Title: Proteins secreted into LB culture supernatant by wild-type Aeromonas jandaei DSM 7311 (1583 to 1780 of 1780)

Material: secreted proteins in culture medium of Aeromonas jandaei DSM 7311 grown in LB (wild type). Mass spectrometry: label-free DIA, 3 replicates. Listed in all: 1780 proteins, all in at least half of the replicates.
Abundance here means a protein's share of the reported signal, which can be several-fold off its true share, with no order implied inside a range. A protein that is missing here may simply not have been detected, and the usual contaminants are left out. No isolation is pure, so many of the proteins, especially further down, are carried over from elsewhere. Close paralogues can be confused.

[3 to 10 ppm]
argB (acetylglutamate_kinase); atcA (cold_adaptation_protein_AtcA); atcB (cold_adaptation_protein_AtcB); bioA (adenosylmethionine--8-amino-7-oxononanoate_transaminase); cysD (sulfate_adenylyltransferase_subunit_CysD); cysN (sulfate_adenylyltransferase_subunit_CysN); dedD (cell_division_protein_DedD); der (ribosome_biogenesis_GTPase_Der); dnaB (replicative_DNA_helicase); dusC (tRNA_dihydrouridine(16)_synthase_DusC); flgM (flagellar_biosynthesis_anti-sigma_factor_FlgM); hrpB (ATP-dependent_helicase_HrpB); hybC (hydrogenase_2_large_subunit); hypE (hydrogenase_expression/formation_protein_HypE); ispE (4-(cytidine_5'-diphospho)-2-C-methyl-D-erythritol_kinase); menC (o-succinylbenzoate_synthase); metF (methylenetetrahydrofolate_reductase).
mnmH (tRNA_2-selenouridine(34)_synthase_MnmH); NZ_CP149571.1_prot_WP_005334759.1_3722_[ (MurR/RpiR_family_transcriptional_regulator); NZ_CP149571.1_prot_WP_033112630.1_2928_[ (MerR_family_transcriptional_regulator); NZ_CP149571.1_prot_WP_033112736.1_3947_[ (DUF2541_family_protein); NZ_CP149571.1_prot_WP_033112852.1_856_[l (response_regulator); NZ_CP149571.1_prot_WP_033113167.1_3619_[ (type_III_secretion_system_chaperone); NZ_CP149571.1_prot_WP_033113789.1_5_[loc (hypothetical_protein); NZ_CP149571.1_prot_WP_033114172.1_1697_[ (response_regulator); NZ_CP149571.1_prot_WP_041208710.1_3476_[ (YceI_family_protein); NZ_CP149571.1_prot_WP_042029552.1_664_[l (SPOR_domain-containing_protein); NZ_CP149571.1_prot_WP_042029721.1_4060_[ (DeoR_family_transcriptional_regulator); NZ_CP149571.1_prot_WP_042029819.1_3900_[ (PhoH_family_protein); NZ_CP149571.1_prot_WP_042030142.1_487_[l (uroporphyrinogen-III_synthase); NZ_CP149571.1_prot_WP_042030164.1_509_[l (GNAT_family_N-acetyltransferase); NZ_CP149571.1_prot_WP_042030198.1_545_[l (LysR_family_transcriptional_regulator); NZ_CP149571.1_prot_WP_042030229.1_1753_[ (DJ-1_family_glyoxalase_III); NZ_CP149571.1_prot_WP_042030317.1_1255_[ (CYTH_domain-containing_protein).
NZ_CP149571.1_prot_WP_042030371.1_1043_[ (bifunctional_acetate--CoA_ligase_family_protein/GNAT_family_N-acetyltransferase); NZ_CP149571.1_prot_WP_042030386.1_1060_[ (glycosyltransferase_family_9_protein); NZ_CP149571.1_prot_WP_042030595.1_2677_[ (UPF0149_family_protein); NZ_CP149571.1_prot_WP_042030829.1_4018_[ (putative_RNA_methyltransferase); NZ_CP149571.1_prot_WP_042030919.1_2864_[ (acyl-CoA_synthetase); NZ_CP149571.1_prot_WP_042031034.1_2716_[ (HAD_family_hydrolase); NZ_CP149571.1_prot_WP_042031178.1_3289_[ (VOC_family_protein); NZ_CP149571.1_prot_WP_042031215.1_3330_[ (5-formyltetrahydrofolate_cyclo-ligase); NZ_CP149571.1_prot_WP_042031268.1_3394_[ (iron-containing_alcohol_dehydrogenase); NZ_CP149571.1_prot_WP_042031404.1_3524_[ (pyrophosphatase-like_OB_fold-containing_protein); NZ_CP149571.1_prot_WP_042031488.1_3615_[ (T3SS_regulon_anti-activator_ExsD_domain-containing_protein); NZ_CP149571.1_prot_WP_042031676.1_1629_[ (oxidoreductase); NZ_CP149571.1_prot_WP_042031687.1_1616_[ (extracellular_solute-binding_protein); NZ_CP149571.1_prot_WP_042031713.1_1584_[ (S24_family_peptidase); NZ_CP149571.1_prot_WP_042031719.1_1576_[ (class_I_SAM-dependent_methyltransferase); NZ_CP149571.1_prot_WP_042031813.1_1472_[ (TolC_family_protein); NZ_CP149571.1_prot_WP_042031818.1_1466_[ (M20_metallopeptidase_family_protein).
NZ_CP149571.1_prot_WP_042031871.1_1004_[ (sigma_54-interacting_transcriptional_regulator); NZ_CP149571.1_prot_WP_042032174.1_1650_[ (GFA_family_protein); NZ_CP149571.1_prot_WP_042032237.1_1161_[ (carbon-nitrogen_hydrolase_family_protein); NZ_CP149571.1_prot_WP_042032321.1_3095_[ (diguanylate_cyclase); NZ_CP149571.1_prot_WP_042032449.1_2067_[ (substrate-binding_periplasmic_protein); NZ_CP149571.1_prot_WP_042032694.1_258_[l (isochorismate_synthase); NZ_CP149571.1_prot_WP_042032828.1_289_[l (alpha-amylase_family_protein); NZ_CP149571.1_prot_WP_042032898.1_1863_[ (AAA_family_ATPase); NZ_CP149571.1_prot_WP_042032949.1_1910_[ (substrate-binding_periplasmic_protein); NZ_CP149571.1_prot_WP_042033071.1_1999_[ (GGDEF_domain-containing_protein); NZ_CP149571.1_prot_WP_042033275.1_310_[l (heavy-metal-associated_domain-containing_protein); NZ_CP149571.1_prot_WP_042033573.1_3172_[ (zinc_ribbon_domain-containing_protein); NZ_CP149571.1_prot_WP_043850949.1_485_[l (class_I_adenylate_cyclase); NZ_CP149571.1_prot_WP_052448116.1_3585_[ (DnaJ-like_cysteine-rich_domain-containing_protein); NZ_CP149571.1_prot_WP_082035544.1_2363_[ (ATP-grasp_domain-containing_protein); NZ_CP149571.1_prot_WP_339058749.1_2350_[ (glycosyltransferase_family_2_protein); phoB (phosphate_regulon_transcriptional_regulator_PhoB).
ppsR (posphoenolpyruvate_synthetase_regulatory_kinase/phosphorylase_PpsR); prmC (peptide_chain_release_factor_N(5)-glutamine_methyltransferase); rfaH (transcription/translation_regulatory_transformer_protein_RfaH); tdcB (bifunctional_threonine_ammonia-lyase/L-serine_ammonia-lyase_TdcB); trmL (tRNA_(uridine(34)/cytosine(34)/5-carboxymethylaminomethyluridine(34)-2'-O)-methyltransferase_TrmL); tsaD (tRNA_(adenosine(37)-N6)-threonylcarbamoyltransferase_complex_transferase_subunit_TsaD); tusD (sulfurtransferase_complex_subunit_TusD); uvrB (excinuclease_ABC_subunit_UvrB); yfiR (regulatory_sequestration_protein_YfiR); yggU (DUF167_family_protein_YggU).

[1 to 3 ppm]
acr2 (SycN_family_type_III_secretion_system_chaperone_Acr2); ascU (SctU_family_type_III_secretion_system_export_apparatus_subunit_AscU); asnA (aspartate--ammonia_ligase); bioD (dethiobiotin_synthase); dnaX (DNA_polymerase_III_subunit_gamma/tau); glnD (bifunctional_uridylyltransferase/uridylyl-removing_protein_GlnD); gloA2 (SMU1112c/YaeR_family_gloxylase_I-like_metalloprotein); hflD (high_frequency_lysogenization_protein_HflD); hmpA (NO-inducible_flavohemoprotein); holB (DNA_polymerase_III_subunit_delta'); hrpA (ATP-dependent_RNA_helicase_HrpA); hypB (hydrogenase_nickel_incorporation_protein_HypB); lpxC (UDP-3-O-acyl-N-acetylglucosamine_deacetylase); mnmC; mobA (molybdenum_cofactor_guanylyltransferase_MobA); moeB (molybdopterin-synthase_adenylyltransferase_MoeB); mutM (bifunctional_DNA-formamidopyrimidine_glycosylase/DNA-(apurinic_or_apyrimidinic_site)_lyase); mutY (A/G-specific_adenine_glycosylase).
nifJ (pyruvate:ferredoxin_(flavodoxin)_oxidoreductase); nuoC (NADH-quinone_oxidoreductase_subunit_C/D); NZ_CP149571.1_prot_WE862_RS10270_1951_[l (patatin-like_phospholipase_family_protein); NZ_CP149571.1_prot_WP_005344097.1_3513_[ (RnfH_family_protein); NZ_CP149571.1_prot_WP_041208475.1_3221_[ (nuclear_transport_factor_2_family_protein); NZ_CP149571.1_prot_WP_041208481.1_3228_[ (translation_initiation_factor); NZ_CP149571.1_prot_WP_041209735.1_619_[l (chromophore_lyase_CpcT/CpeT); NZ_CP149571.1_prot_WP_042029541.1_656_[l (UDP-glucose--hexose-1-phosphate_uridylyltransferase); NZ_CP149571.1_prot_WP_042029648.1_2948_[ (patatin-like_phospholipase_family_protein); NZ_CP149571.1_prot_WP_042029856.1_3941_[ (phosphoadenylyl-sulfate_reductase); NZ_CP149571.1_prot_WP_042029921.1_2466_[ (protein_kinase_family_protein); NZ_CP149571.1_prot_WP_042029951.1_2436_[ (zinc-binding_dehydrogenase); NZ_CP149571.1_prot_WP_042029998.1_2383_[ (FdhF/YdeP_family_oxidoreductase); NZ_CP149571.1_prot_WP_042030144.1_489_[l (heme_biosynthesis_HemY_N-terminal_domain-containing_protein); NZ_CP149571.1_prot_WP_042030498.1_37_[lo (aminotransferase-like_domain-containing_protein); NZ_CP149571.1_prot_WP_042030625.1_2647_[ (bifunctional_metallophosphatase/5'-nucleotidase); NZ_CP149571.1_prot_WP_042030670.1_1414_[ (acyltransferase); NZ_CP149571.1_prot_WP_042030708.1_1386_[ (alpha/beta_fold_hydrolase).
NZ_CP149571.1_prot_WP_042030842.1_4035_[ (AMP-binding_protein); NZ_CP149571.1_prot_WP_042030849.1_4045_[ (hotdog_family_protein); NZ_CP149571.1_prot_WP_042030854.1_4050_[ (sensor_domain-containing_protein); NZ_CP149571.1_prot_WP_042030857.1_4022_[ (substrate-binding_periplasmic_protein); NZ_CP149571.1_prot_WP_042030933.1_2850_[ (alpha/beta_fold_hydrolase); NZ_CP149571.1_prot_WP_042031194.1_3306_[ (nucleoside_deaminase); NZ_CP149571.1_prot_WP_042031295.1_3425_[ (TIGR03503_family_protein); NZ_CP149571.1_prot_WP_042031309.1_3433_[ (DNA_replication_terminus_site-binding_protein); NZ_CP149571.1_prot_WP_042031353.1_3473_[ (Rdx_family_protein); NZ_CP149571.1_prot_WP_042031427.1_3542_[ (portal_protein); NZ_CP149571.1_prot_WP_042032065.1_2568_[ (DUF429_domain-containing_protein); NZ_CP149571.1_prot_WP_042032225.1_1182_[ (hypothetical_protein); NZ_CP149571.1_prot_WP_042032332.1_3071_[ (electron_transfer_flavoprotein-ubiquinone_oxidoreductase); NZ_CP149571.1_prot_WP_042032339.1_3063_[ (DEAD/DEAH_box_helicase); NZ_CP149571.1_prot_WP_042032502.1_2116_[ (pyridoxal_phosphate-dependent_decarboxylase_family_protein); NZ_CP149571.1_prot_WP_042032529.1_2140_[ (Dph6-related_ATP_pyrophosphatase); NZ_CP149571.1_prot_WP_042032590.1_164_[l (DUF2753_family_protein); NZ_CP149571.1_prot_WP_042032875.1_1844_[ (M13_family_metallopeptidase).
NZ_CP149571.1_prot_WP_042032907.1_1870_[ (hypothetical_protein); NZ_CP149571.1_prot_WP_042033081.1_2004_[ (AAA_family_ATPase); NZ_CP149571.1_prot_WP_042033084.1_2005_[ (exonuclease_SbcCD_subunit_D_C-terminal_domain-containing_protein); NZ_CP149571.1_prot_WP_042033146.1_3224_[ (DUF2913_family_protein); NZ_CP149571.1_prot_WP_042033266.1_323_[l (transporter_substrate-binding_domain-containing_protein); NZ_CP149571.1_prot_WP_042033300.1_2204_[ ((2,3-dihydroxybenzoyl)adenylate_synthase); NZ_CP149571.1_prot_WP_042033419.1_2310_[ (M3_family_oligoendopeptidase); NZ_CP149571.1_prot_WP_042033428.1_2319_[ (alpha-2-macroglobulin_family_protein); NZ_CP149571.1_prot_WP_042033507.1_3137_[ (putative_bifunctional_diguanylate_cyclase/phosphodiesterase); NZ_CP149571.1_prot_WP_042033570.1_3142_[ (SDR_family_oxidoreductase); NZ_CP149571.1_prot_WP_082035432.1_10_[lo (subclass_B2_metallo-beta-lactamase_CphA-15); NZ_CP149571.1_prot_WP_082035449.1_2693_[ (GFA_family_protein); NZ_CP149571.1_prot_WP_198493478.1_3745_[ (formate_dehydrogenase_accessory_sulfurtransferase_FdhD); NZ_CP149571.1_prot_WP_198493480.1_3740_[ (4Fe-4S_binding_protein); NZ_CP149571.1_prot_WP_198493498.1_2964_[ (sigma_54-interacting_transcriptional_regulator); NZ_CP149571.1_prot_WP_339058644.1_3089_[ (replication-associated_recombination_protein_A); NZ_CP149571.1_prot_WP_339058728.1_1582_[ (phage_regulatory_CII_family_protein); oppD (ABC_transporter_ATP-binding_protein).
parM (plasmid_segregation_protein_ParM_domain-containing_protein); proB (glutamate_5-kinase); pseG (UDP-2,4-diacetamido-2,4,6-trideoxy-beta-L-altropyranose_hydrolase); psrA (TetR_family_transcriptional_repressor_PsrA); queE (7-carboxy-7-deazaguanine_synthase_QueE); recG (ATP-dependent_DNA_helicase_RecG); rsmD (16S_rRNA_(guanine(966)-N(2))-methyltransferase_RsmD); rsmF (16S_rRNA_(cytosine(1407)-C(5))-methyltransferase_RsmF); rsxC (electron_transport_complex_subunit_RsxC); secD (protein_translocase_subunit_SecD); smpB (SsrA-binding_protein_SmpB); tapF (PilW_family_type_IVa_pilus_biogenesis/stability_lipoprotein_TapF); treR (trehalose_operon_repressor_TreR); tssF (type_VI_secretion_system_baseplate_subunit_TssF); tusC (sulfurtransferase_complex_subunit_TusC); tyrR (transcriptional_regulator_TyrR); ubiG (bifunctional_2-polyprenyl-6-hydroxyphenol_methylase/3-demethylubiquinol_3-O-methyltransferase_UbiG).

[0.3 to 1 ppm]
hutC (histidine_utilization_transcriptional_repressor_HutC); lpxB (lipid-A-disaccharide_synthase); mshE (MSHA_fimbrial_ATPase_MshE); NZ_CP149571.1_prot_WP_033112910.1_3281_[ (DeoR/GlpR_family_transcriptional_regulator); NZ_CP149571.1_prot_WP_042029487.1_598_[l (Qnr_family_pentapeptide_repeat_protein); NZ_CP149571.1_prot_WP_042029538.1_653_[l (beta-galactosidase); NZ_CP149571.1_prot_WP_042030122.1_459_[l (RNA_polymerase_factor_sigma-54); NZ_CP149571.1_prot_WP_042030167.1_512_[l (hypothetical_protein); NZ_CP149571.1_prot_WP_042030363.1_1301_[ (DEAD/DEAH_box_helicase); NZ_CP149571.1_prot_WP_042030496.1_39_[lo (response_regulator); NZ_CP149571.1_prot_WP_042030517.1_8_[loc (DEAD/DEAH_box_helicase); NZ_CP149571.1_prot_WP_042030797.1_3982_[ (hypothetical_protein); NZ_CP149571.1_prot_WP_042030968.1_2805_[ (wax_ester/triacylglycerol_synthase_family_O-acyltransferase); NZ_CP149571.1_prot_WP_042031048.1_2699_[ (substrate-binding_periplasmic_protein); NZ_CP149571.1_prot_WP_042031073.1_805_[l (tetratricopeptide_repeat_protein); NZ_CP149571.1_prot_WP_042031354.1_3474_[ (adenosylhomocysteinase); NZ_CP149571.1_prot_WP_042031481.1_3604_[ (HrpE/YscL_family_type_III_secretion_apparatus_protein); NZ_CP149571.1_prot_WP_042031699.1_1603_[ (hypothetical_protein); NZ_CP149571.1_prot_WP_042031763.1_1534_[ (aminoglycoside_phosphotransferase_family_protein); NZ_CP149571.1_prot_WP_042032357.1_3047_[ (leucine-rich_repeat-containing_protein_kinase_family_protein); NZ_CP149571.1_prot_WP_042032371.1_3022_[ (putative_nucleotidyltransferase_substrate_binding_domain-containing_protein); NZ_CP149571.1_prot_WP_042032809.1_274_[l (chemotaxis_protein); NZ_CP149571.1_prot_WP_042033377.1_2281_[ (substrate-binding_periplasmic_protein); NZ_CP149571.1_prot_WP_404801008.1_2642_[ (DNA_polymerase_II); phrB (deoxyribodipyrimidine_photo-lyase); rluF (23S_rRNA_pseudouridine(2604)_synthase_RluF).
selA (L-seryl-tRNA(Sec)_selenium_transferase); tssK (type_VI_secretion_system_baseplate_subunit_TssK).

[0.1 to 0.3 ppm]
nirB (nitrite_reductase_large_subunit_NirB); NZ_CP149571.1_prot_WP_042029677.1_4104_[ (glycoside_hydrolase); phoU (phosphate_signaling_complex_protein_PhoU).